Title: PADG_07190 (Proteasome subunit alpha type-2), Paracoccidioides brasiliensis

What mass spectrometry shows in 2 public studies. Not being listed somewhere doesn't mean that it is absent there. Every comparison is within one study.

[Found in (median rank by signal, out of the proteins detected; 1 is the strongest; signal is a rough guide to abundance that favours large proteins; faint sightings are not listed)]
- cultured cells; rank 700 of 1800 (1 study)
- yeast cells; rank 580 of 1200 (1 study)

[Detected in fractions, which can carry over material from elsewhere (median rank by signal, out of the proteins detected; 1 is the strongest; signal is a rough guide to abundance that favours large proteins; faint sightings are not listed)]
- cultured cells, extracellular vesicles; rank 46 of 660 (1 study)